# CCDC137 (Uncharacterized protein), Gallus gallus

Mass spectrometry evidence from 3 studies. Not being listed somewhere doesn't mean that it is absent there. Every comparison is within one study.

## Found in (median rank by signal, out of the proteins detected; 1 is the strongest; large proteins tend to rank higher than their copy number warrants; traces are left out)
- DT40 cells; rank 3100 of 6100 (1 study)
- bursa of Fabricius (Gallus gallus with Reticuloendotheliosis virus); rank 3900 of 5600 (1 study)

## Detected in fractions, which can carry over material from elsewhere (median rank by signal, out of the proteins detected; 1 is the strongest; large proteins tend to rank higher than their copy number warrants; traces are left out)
- DT40 cells, chromatin; rank 600 of 4200 (1 study)